== Rattus norvegicus Srd5a1, 3-oxo-5-alpha-steroid 4-dehydrogenase 1 [P24008] ==

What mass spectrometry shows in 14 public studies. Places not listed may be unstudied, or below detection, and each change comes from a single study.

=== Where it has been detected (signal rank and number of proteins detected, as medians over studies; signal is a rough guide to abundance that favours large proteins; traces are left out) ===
* liver microtissues | #340 of 880 (1 study)
* primary hepatocytes | #610 of 2200 (1 study)
* liver | #1200 of 3300 (11 studies, middle half 810 to 1500)

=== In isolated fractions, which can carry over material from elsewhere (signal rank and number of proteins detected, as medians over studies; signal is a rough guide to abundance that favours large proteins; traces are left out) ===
* liver, microsomes | #350 of 5400 (1 study)

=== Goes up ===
* morphine (10 mg/kg daily, 10 days) vs saline control [liver microsomal fraction of adult male Wistar rats]: 2.3x (n=3)

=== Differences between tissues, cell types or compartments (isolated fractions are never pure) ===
* testis vs liver, both fresh frozen [Rattus norvegicus]: quantified only in liver frozen (n=4)